== hectd3 E3 ubiquitin-protein ligase HECTD3 isoform X1, Danio rerio ==

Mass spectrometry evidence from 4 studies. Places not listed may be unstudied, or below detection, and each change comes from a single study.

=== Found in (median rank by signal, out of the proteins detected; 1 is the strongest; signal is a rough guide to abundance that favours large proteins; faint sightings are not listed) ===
* ventricle: no. 1300 of 5000 (1 study)
* PAC2 cells: no. 1600 of 6400 (1 study)
* atrium: no. 1500 of 5300 (1 study)
* larval trunk: no. 3900 of 6800 (1 study)
* liver: no. 3500 of 5200 (1 study)